si:dkey-32e23.4 – Dynamin-1-like protein, Danio rerio [F6P2T1]

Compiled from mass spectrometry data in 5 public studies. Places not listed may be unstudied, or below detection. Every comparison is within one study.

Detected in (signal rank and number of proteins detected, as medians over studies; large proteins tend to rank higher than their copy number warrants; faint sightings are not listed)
larva; rank 2200 of 6000 (1 study)
embryo; rank 2700 of 5700 (2 studies, 2200 to 3200)
larval trunk; rank 3500 of 6800 (1 study)
PAC2 cells; rank 4300 of 6400 (1 study)